# Response regulator (PP_5324) in Pseudomonas putida [Q88C59]

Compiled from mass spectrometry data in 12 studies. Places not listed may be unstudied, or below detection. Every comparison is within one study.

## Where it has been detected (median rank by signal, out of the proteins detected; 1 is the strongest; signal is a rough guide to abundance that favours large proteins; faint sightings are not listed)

• cultured cells | #840 of 2000 (12 studies, middle half 740 to 940)

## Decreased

• fleQ deletion vs parent strain — engineered Pseudomonas putida KT2440 strain 2162 cells — quantified only in parent 2162 (n=4)
• gacA deletion vs parent strain — engineered Pseudomonas putida KT2440 strain 2162 cells — 13x (n=4)
• isoprenol vs no isoprenol — Pseudomonas putida KT2440 strain HGL0496 cultured in M9 glucose medium — 3x (n=3)
• isoprenol vs no isoprenol — Pseudomonas putida KT2440 strain HGL0500 cultured in M9 glucose medium — 2.4x (n=3)
• isoprenol vs no isoprenol — Pseudomonas putida KT2440 strain HGL0638 cultured in M9 glucose medium — 2.5x (n=3)
• isoprenol vs no isoprenol — Pseudomonas putida KT2440 strain HGL0640 cultured in M9 glucose medium — 1.9x (n=3)
• acetate vs glucose as carbon source — Pseudomonas putida KT2440 wild-type strain cultures — 1.8x (n=3)
• evolved strain LSM1 vs parental strain JE3692, both in high sugar mixture medium — cells of engineered Pseudomonas putida KT2440 strains — quantified only in Parental sugar mix (n=4)